## Bacillus subtilis Regulatory protein RapK (rapK)

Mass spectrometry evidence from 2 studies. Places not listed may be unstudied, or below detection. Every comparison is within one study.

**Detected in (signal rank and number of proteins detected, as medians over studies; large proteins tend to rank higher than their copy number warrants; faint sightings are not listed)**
- pellicle biofilm; no. 1000 of 2500 (1 study)
- cultured cells; no. 930 of 1600 (1 study)

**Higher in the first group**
- 20 h vs 8 h of biofilm growth, in pellicle biofilm of Bacillus subtilis NCIB 3610: 2.6-fold (n=3)
- 32 h vs 8 h of biofilm growth, in pellicle biofilm of Bacillus subtilis NCIB 3610: 2.4-fold (n=3)